Title: orc3, Origin recognition complex subunit 3, Danio rerio

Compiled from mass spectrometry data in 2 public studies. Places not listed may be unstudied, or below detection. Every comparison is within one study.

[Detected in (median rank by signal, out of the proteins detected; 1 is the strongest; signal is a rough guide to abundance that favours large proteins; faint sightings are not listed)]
embryo [#1900 of 3800 (1 study)]
PAC2 cells [#2900 of 6400 (1 study)]

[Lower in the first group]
zebrafish PAC2 embryonic cell line cultured cells | day 14 (stationary phase) vs day 8 (exponential phase) | 1.8x (n=4)
zebrafish PAC2 embryonic cell line cultured cells | day 28 (late stationary phase) vs day 4 (early exponential phase) | 2.6x (n=3)
zebrafish PAC2 embryonic cell line cultured cells | day 18 (early stationary phase) vs day 7 (mid-exponential phase) | 1.9x (n=3)